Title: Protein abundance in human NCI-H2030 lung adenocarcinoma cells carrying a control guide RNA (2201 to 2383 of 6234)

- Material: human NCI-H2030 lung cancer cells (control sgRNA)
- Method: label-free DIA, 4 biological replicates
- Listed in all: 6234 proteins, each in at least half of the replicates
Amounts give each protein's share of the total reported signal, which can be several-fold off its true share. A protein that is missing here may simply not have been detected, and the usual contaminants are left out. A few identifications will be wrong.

{"symbol": "AP3S2", "description": "AP-3 complex subunit sigma-2", "amount (ppm)": 60}
{"symbol": "KIF22", "description": "Kinesin-like protein KIF22", "amount (ppm)": 60}
{"symbol": "CELF1", "description": "CUGBP Elav-like family member 1", "amount (ppm)": 60}
{"symbol": "ARMCX3", "description": "Armadillo repeat-containing X-linked protein 3", "amount (ppm)": 60}
{"symbol": "STRN", "description": "Striatin", "amount (ppm)": 60}
{"symbol": "SCAMP1", "description": "Secretory carrier-associated membrane protein 1", "amount (ppm)": 60}
{"symbol": "ITGA3", "description": "Integrin alpha-3", "amount (ppm)": 60}
{"symbol": "WDR18", "description": "WD repeat-containing protein 18", "amount (ppm)": 60}
{"symbol": "SVIL", "description": "Supervillin", "amount (ppm)": 60}
{"symbol": "RFC3", "description": "Replication factor C subunit 3", "amount (ppm)": 60}
{"symbol": "MRPS35", "description": "Small ribosomal subunit protein mS35", "amount (ppm)": 60}
{"symbol": "MAVS", "description": "Mitochondrial antiviral-signaling protein", "amount (ppm)": 60}
{"symbol": "VPS4B", "description": "Vacuolar protein sorting-associated protein 4B", "amount (ppm)": 60}
{"symbol": "LSR", "description": "Lipolysis-stimulated lipoprotein receptor", "amount (ppm)": 60}
{"symbol": "ITPA", "description": "Inosine triphosphate pyrophosphatase", "amount (ppm)": 59}
{"symbol": "MRPL58", "description": "Large ribosomal subunit protein mL62", "amount (ppm)": 59}
{"symbol": "ADPRS", "description": "ADP-ribosylhydrolase ARH3", "amount (ppm)": 59}
{"symbol": "IL18", "description": "Interleukin-18", "amount (ppm)": 59}
{"symbol": "COX7C", "description": "Cytochrome c oxidase subunit 7C, mitochondrial", "amount (ppm)": 59}
{"symbol": "MRPS18B", "description": "Small ribosomal subunit protein mS40", "amount (ppm)": 59}
{"symbol": "TKFC", "description": "Triokinase/FMN cyclase", "amount (ppm)": 59}
{"symbol": "TSNAX", "description": "Translin-associated protein X", "amount (ppm)": 59}
{"symbol": "POLDIP2", "description": "Polymerase delta-interacting protein 2", "amount (ppm)": 59}
{"symbol": "PPT2", "description": "Lysosomal thioesterase PPT2", "amount (ppm)": 59}
{"symbol": "NHSL1", "description": "NHS-like protein 1", "amount (ppm)": 59}
{"symbol": "ATP6V1E1", "description": "V-type proton ATPase subunit E 1", "amount (ppm)": 59}
{"symbol": "SAFB2", "description": "Scaffold attachment factor B2", "amount (ppm)": 59}
{"symbol": "NLE1", "description": "Notchless protein homolog 1", "amount (ppm)": 59}
{"symbol": "SEC11A", "description": "Signal peptidase complex catalytic subunit SEC11A", "amount (ppm)": 59}
{"symbol": "ACAA1", "description": "3-ketoacyl-CoA thiolase, peroxisomal", "amount (ppm)": 59}
{"symbol": "BOD1L1", "description": "Biorientation of chromosomes in cell division protein 1-like 1", "amount (ppm)": 59}
{"symbol": "MRPS14", "description": "Small ribosomal subunit protein uS14m", "amount (ppm)": 59}
{"symbol": "KIFBP", "description": "KIF-binding protein", "amount (ppm)": 59}
{"symbol": "ZC3H4", "description": "Zinc finger CCCH domain-containing protein 4", "amount (ppm)": 59}
{"symbol": "SNX9", "description": "Sorting nexin-9", "amount (ppm)": 59}
{"symbol": "RTF1", "description": "RNA polymerase-associated protein RTF1 homolog", "amount (ppm)": 59}
{"symbol": "GMPPA", "description": "Mannose-1-phosphate guanylyltransferase regulatory subunit alpha", "amount (ppm)": 59}
{"symbol": "SLC25A6", "description": "ADP/ATP translocase 3", "amount (ppm)": 59}
{"symbol": "LRRC57", "description": "Leucine-rich repeat-containing protein 57", "amount (ppm)": 59}
{"symbol": "KIFAP3", "description": "Kinesin-associated protein 3", "amount (ppm)": 59}
{"symbol": "NDUFV2", "description": "NADH dehydrogenase [ubiquinone] flavoprotein 2, mitochondrial", "amount (ppm)": 59}
{"symbol": "TRIM25", "description": "E3 ubiquitin/ISG15 ligase TRIM25", "amount (ppm)": 59}
{"symbol": "PTPN11", "description": "Tyrosine-protein phosphatase non-receptor type 11", "amount (ppm)": 58}
{"symbol": "TUT7", "description": "Terminal uridylyltransferase 7", "amount (ppm)": 58}
{"symbol": "ALCAM", "description": "CD166 antigen", "amount (ppm)": 58}
{"symbol": "CDC73", "description": "Parafibromin", "amount (ppm)": 58}
{"symbol": "DHODH", "description": "Dihydroorotate dehydrogenase (quinone), mitochondrial", "amount (ppm)": 58}
{"symbol": "ASF1A", "description": "Histone chaperone ASF1A", "amount (ppm)": 58}
{"symbol": "SEH1L", "description": "Nucleoporin SEH1", "amount (ppm)": 58}
{"symbol": "CLPB", "description": "Mitochondrial disaggregase", "amount (ppm)": 58}
{"symbol": "PUM1/PUM2", "description": "Pumilio homolog 1", "amount (ppm)": 58}
{"symbol": "ILVBL", "description": "2-hydroxyacyl-CoA lyase 2", "amount (ppm)": 58}
{"symbol": "RAD21", "description": "Double-strand-break repair protein rad21 homolog", "amount (ppm)": 58}
{"symbol": "METAP1", "description": "Methionine aminopeptidase 1", "amount (ppm)": 58}
{"symbol": "TPD52L1", "description": "Tumor protein D53", "amount (ppm)": 58}
{"symbol": "SRA1", "description": "Steroid receptor RNA activator 1", "amount (ppm)": 58}
{"symbol": "HSPA2", "description": "Heat shock-related 70 kDa protein 2", "amount (ppm)": 58}
{"symbol": "MTA1/MTA3", "description": "Metastasis-associated protein MTA1", "amount (ppm)": 58}
{"symbol": "CORO1A", "description": "Coronin-1A", "amount (ppm)": 58}
{"symbol": "NDUFA5", "description": "NADH dehydrogenase [ubiquinone] 1 alpha subcomplex subunit 5", "amount (ppm)": 58}
{"symbol": "PCBD2", "description": "Pterin-4-alpha-carbinolamine dehydratase 2", "amount (ppm)": 58}
{"symbol": "NRM", "description": "Nurim", "amount (ppm)": 57}
{"symbol": "ASPSCR1", "description": "Tether containing UBX domain for GLUT4", "amount (ppm)": 57}
{"symbol": "SLAIN2", "description": "SLAIN motif-containing protein 2", "amount (ppm)": 57}
{"symbol": "CALD1", "description": "Caldesmon", "amount (ppm)": 57}
{"symbol": "NECAP1", "description": "Adaptin ear-binding coat-associated protein 1", "amount (ppm)": 57}
{"symbol": "MRPS7", "description": "Small ribosomal subunit protein uS7m", "amount (ppm)": 57}
{"symbol": "MTCH2", "description": "Mitochondrial carrier homolog 2", "amount (ppm)": 57}
{"symbol": "MRPL3", "description": "Large ribosomal subunit protein uL3m", "amount (ppm)": 57}
{"symbol": "NCK1", "description": "SH2/SH3 adapter protein NCK1", "amount (ppm)": 57}
{"symbol": "RANBP3", "description": "Ran-binding protein 3", "amount (ppm)": 57}
{"symbol": "PPWD1", "description": "Peptidylprolyl isomerase domain and WD repeat-containing protein 1", "amount (ppm)": 57}
{"symbol": "YARS2", "description": "Tyrosine--tRNA ligase, mitochondrial", "amount (ppm)": 57}
{"symbol": "MORC3", "description": "MORC family CW-type zinc finger protein 3", "amount (ppm)": 57}
{"symbol": "NBN", "description": "Nibrin", "amount (ppm)": 57}
{"symbol": "PRPF4", "description": "U4/U6 small nuclear ribonucleoprotein Prp4", "amount (ppm)": 57}
{"symbol": "SLC16A1", "description": "Monocarboxylate transporter 1", "amount (ppm)": 56}
{"symbol": "FIP1L1", "description": "Pre-mRNA 3'-end-processing factor FIP1", "amount (ppm)": 56}
{"symbol": "GOLIM4", "description": "Golgi integral membrane protein 4", "amount (ppm)": 56}
{"symbol": "PDHX", "description": "Pyruvate dehydrogenase protein X component, mitochondrial", "amount (ppm)": 56}
{"symbol": "SLC4A1AP", "description": "Kanadaptin", "amount (ppm)": 56}
{"symbol": "UBL4A", "description": "Ubiquitin-like protein 4A", "amount (ppm)": 56}
{"symbol": "RPTOR", "description": "Regulatory-associated protein of mTOR", "amount (ppm)": 56}
{"symbol": "BMS1", "description": "Ribosome biogenesis protein BMS1 homolog", "amount (ppm)": 56}
{"symbol": "ITSN2", "description": "Intersectin-2", "amount (ppm)": 56}
{"symbol": "USP4/USP15", "description": "Ubiquitin carboxyl-terminal hydrolase 4", "amount (ppm)": 56}
{"symbol": "CDK5", "description": "Cyclin-dependent kinase 5", "amount (ppm)": 56}
{"symbol": "CTNNBL1", "description": "Beta-catenin-like protein 1", "amount (ppm)": 56}
{"symbol": "ELP1", "description": "Elongator complex protein 1", "amount (ppm)": 56}
{"symbol": "HEATR5B", "description": "HEAT repeat-containing protein 5B", "amount (ppm)": 56}
{"symbol": "AIFM2", "description": "Ferroptosis suppressor protein 1", "amount (ppm)": 56}
{"symbol": "ITGAV", "description": "Integrin alpha-V", "amount (ppm)": 56}
{"symbol": "MAD2L1", "description": "Mitotic spindle assembly checkpoint protein MAD2A", "amount (ppm)": 56}
{"symbol": "USP9X", "description": "Ubiquitin carboxyl-terminal hydrolase 9X", "amount (ppm)": 56}
{"symbol": "CPSF1", "description": "Cleavage and polyadenylation specificity factor subunit 1", "amount (ppm)": 56}
{"symbol": "NUP54", "description": "Nucleoporin p54", "amount (ppm)": 56}
{"symbol": "OGA", "description": "Protein O-GlcNAcase", "amount (ppm)": 56}
{"symbol": "NFKB1", "description": "Nuclear factor NF-kappa-B p105 subunit", "amount (ppm)": 56}
{"symbol": "UBE2A", "description": "Ubiquitin-conjugating enzyme E2 A", "amount (ppm)": 55}
{"symbol": "BAZ1B", "description": "Tyrosine-protein kinase BAZ1B", "amount (ppm)": 55}
{"symbol": "LZIC", "description": "Protein LZIC", "amount (ppm)": 55}
{"symbol": "MRPS33", "description": "Small ribosomal subunit protein mS33", "amount (ppm)": 55}
{"symbol": "UBASH3B", "description": "Ubiquitin-associated and SH3 domain-containing protein B", "amount (ppm)": 55}
{"symbol": "MRPS15", "description": "Small ribosomal subunit protein uS15m", "amount (ppm)": 55}
{"symbol": "PEA15", "description": "Astrocytic phosphoprotein PEA-15", "amount (ppm)": 55}
{"symbol": "MAP7", "description": "Ensconsin", "amount (ppm)": 55}
{"symbol": "UBR7", "description": "Putative E3 ubiquitin-protein ligase UBR7", "amount (ppm)": 55}
{"symbol": "PPP3CB/PPP3CA", "description": "Serine/threonine-protein phosphatase 2B catalytic subunit beta isoform", "amount (ppm)": 55}
{"symbol": "CHCHD1", "description": "Small ribosomal subunit protein mS37", "amount (ppm)": 55}
{"symbol": "FCF1", "description": "rRNA-processing protein FCF1 homolog", "amount (ppm)": 55}
{"symbol": "LANCL2", "description": "LanC-like protein 2", "amount (ppm)": 55}
{"symbol": "ATP6AP1", "description": "V-type proton ATPase subunit S1", "amount (ppm)": 55}
{"symbol": "SHPK", "description": "Sedoheptulokinase", "amount (ppm)": 55}
{"symbol": "NUP62", "description": "Nuclear pore glycoprotein p62", "amount (ppm)": 55}
{"symbol": "TRMT61A", "description": "tRNA (adenine(58)-N(1))-methyltransferase catalytic subunit TRMT61A", "amount (ppm)": 55}
{"symbol": "DHX29", "description": "ATP-dependent RNA helicase DHX29", "amount (ppm)": 55}
{"symbol": "PAK4", "description": "Serine/threonine-protein kinase PAK 4", "amount (ppm)": 55}
{"symbol": "OCLN", "description": "Occludin", "amount (ppm)": 55}
{"symbol": "FMNL2", "description": "Formin-like protein 2", "amount (ppm)": 55}
{"symbol": "AP5Z1", "description": "AP-5 complex subunit zeta-1", "amount (ppm)": 55}
{"symbol": "CSK", "description": "Tyrosine-protein kinase CSK", "amount (ppm)": 55}
{"symbol": "EMC7", "description": "Endoplasmic reticulum membrane protein complex subunit 7", "amount (ppm)": 55}
{"symbol": "HSPA13", "description": "Heat shock 70 kDa protein 13", "amount (ppm)": 55}
{"symbol": "PSME3IP1", "description": "PSME3-interacting protein", "amount (ppm)": 55}
{"symbol": "PPIH", "description": "Peptidyl-prolyl cis-trans isomerase H", "amount (ppm)": 55}
{"symbol": "GALM", "description": "Galactose mutarotase", "amount (ppm)": 54}
{"symbol": "MMTAG2", "description": "Multiple myeloma tumor-associated protein 2", "amount (ppm)": 54}
{"symbol": "SLTM", "description": "SAFB-like transcription modulator", "amount (ppm)": 54}
{"symbol": "PPCS", "description": "Phosphopantothenate--cysteine ligase", "amount (ppm)": 54}
{"symbol": "ADNP", "description": "Activity-dependent neuroprotector homeobox protein", "amount (ppm)": 54}
{"symbol": "DIS3", "description": "Exosome complex exonuclease RRP44", "amount (ppm)": 54}
{"symbol": "SRXN1", "description": "Sulfiredoxin-1", "amount (ppm)": 54}
{"symbol": "MRM3", "description": "rRNA methyltransferase 3, mitochondrial", "amount (ppm)": 54}
{"symbol": "ESYT2", "description": "Extended synaptotagmin-2", "amount (ppm)": 54}
{"symbol": "PTPN12", "description": "Tyrosine-protein phosphatase non-receptor type 12", "amount (ppm)": 54}
{"symbol": "TCEA2", "description": "Transcription elongation factor A protein 2", "amount (ppm)": 54}
{"symbol": "AAGAB", "description": "Alpha- and gamma-adaptin-binding protein p34", "amount (ppm)": 54}
{"symbol": "STRN3", "description": "Striatin-3", "amount (ppm)": 54}
{"symbol": "RBKS", "description": "Ribokinase", "amount (ppm)": 54}
{"symbol": "LRPAP1", "description": "Alpha-2-macroglobulin receptor-associated protein", "amount (ppm)": 54}
{"symbol": "CERS2", "description": "Ceramide synthase 2", "amount (ppm)": 54}
{"symbol": "DNAJC19", "description": "Mitochondrial import inner membrane translocase subunit TIM14", "amount (ppm)": 54}
{"symbol": "ARL6IP4", "description": "ADP-ribosylation factor-like protein 6-interacting protein 4", "amount (ppm)": 54}
{"symbol": "NDUFA12", "description": "NADH dehydrogenase [ubiquinone] 1 alpha subcomplex subunit 12", "amount (ppm)": 54}
{"symbol": "TBC1D13", "description": "TBC1 domain family member 13", "amount (ppm)": 54}
{"symbol": "CHCHD6", "description": "MICOS complex subunit MIC25", "amount (ppm)": 54}
{"symbol": "AFDN", "description": "Afadin", "amount (ppm)": 54}
{"symbol": "SART3", "description": "Spliceosome associated factor 3, U4/U6 recycling protein", "amount (ppm)": 54}
{"symbol": "UBE2H", "description": "Ubiquitin-conjugating enzyme E2 H", "amount (ppm)": 54}
{"symbol": "PRORP", "description": "Mitochondrial ribonuclease P catalytic subunit", "amount (ppm)": 54}
{"symbol": "COA3", "description": "Cytochrome c oxidase assembly factor 3 homolog, mitochondrial", "amount (ppm)": 54}
{"symbol": "DHRS11", "description": "Dehydrogenase/reductase SDR family member 11", "amount (ppm)": 54}
{"symbol": "CRAT", "description": "Carnitine O-acetyltransferase", "amount (ppm)": 54}
{"symbol": "MTA2", "description": "Metastasis-associated protein MTA2", "amount (ppm)": 54}
{"symbol": "FAM162A", "description": "Protein FAM162A", "amount (ppm)": 54}
{"symbol": "SCPEP1", "description": "Retinoid-inducible serine carboxypeptidase", "amount (ppm)": 54}
{"symbol": "POLR1C", "description": "DNA-directed RNA polymerases I and III subunit RPAC1", "amount (ppm)": 54}
{"symbol": "EIF2B1", "description": "Translation initiation factor eIF2B subunit alpha", "amount (ppm)": 54}
{"symbol": "PRKACB", "description": "cAMP-dependent protein kinase catalytic subunit beta", "amount (ppm)": 54}
{"symbol": "NDUFA11", "description": "NADH dehydrogenase [ubiquinone] 1 alpha subcomplex subunit 11", "amount (ppm)": 54}
{"symbol": "HYPK", "description": "Huntingtin-interacting protein K", "amount (ppm)": 54}
{"symbol": "SLC29A1", "description": "Equilibrative nucleoside transporter 1", "amount (ppm)": 53}
{"symbol": "PDCD4", "description": "Programmed cell death protein 4", "amount (ppm)": 53}
{"symbol": "TRMT5", "description": "tRNA (guanine(37)-N(1))-methyltransferase", "amount (ppm)": 53}
{"symbol": "RBBP9", "description": "Serine hydrolase RBBP9", "amount (ppm)": 53}
{"symbol": "PPP1R10", "description": "Serine/threonine-protein phosphatase 1 regulatory subunit 10", "amount (ppm)": 53}
{"symbol": "BCAT2", "description": "Branched-chain-amino-acid aminotransferase, mitochondrial", "amount (ppm)": 53}
{"symbol": "AURKAIP1", "description": "Small ribosomal subunit protein mS38", "amount (ppm)": 53}
{"symbol": "PHIP", "description": "PH-interacting protein", "amount (ppm)": 53}
{"symbol": "RBM26/RBM27", "description": "RNA-binding protein 26", "amount (ppm)": 53}
{"symbol": "YKT6", "description": "Synaptobrevin homolog YKT6", "amount (ppm)": 53}
{"symbol": "PSPC1", "description": "Paraspeckle component 1", "amount (ppm)": 53}
{"symbol": "HBS1L", "description": "HBS1-like protein", "amount (ppm)": 53}
{"symbol": "DDX50", "description": "ATP-dependent RNA helicase DDX50", "amount (ppm)": 53}
{"symbol": "POLR2B", "description": "DNA-directed RNA polymerase II subunit RPB2", "amount (ppm)": 53}
{"symbol": "GNG12", "description": "Guanine nucleotide-binding protein G(I)/G(S)/G(O) subunit gamma-12", "amount (ppm)": 53}
{"symbol": "XRCC1", "description": "DNA repair protein XRCC1", "amount (ppm)": 53}
{"symbol": "MID1", "description": "E3 ubiquitin-protein ligase Midline-1", "amount (ppm)": 53}
{"symbol": "EXOSC9", "description": "Exosome complex component RRP45", "amount (ppm)": 53}
{"symbol": "TPX2", "description": "Targeting protein for Xklp2", "amount (ppm)": 53}
{"symbol": "NAPG", "description": "Gamma-soluble NSF attachment protein", "amount (ppm)": 53}
{"symbol": "DPP9", "description": "Dipeptidyl peptidase 9", "amount (ppm)": 53}
{"symbol": "ADD1", "description": "Alpha-adducin", "amount (ppm)": 53}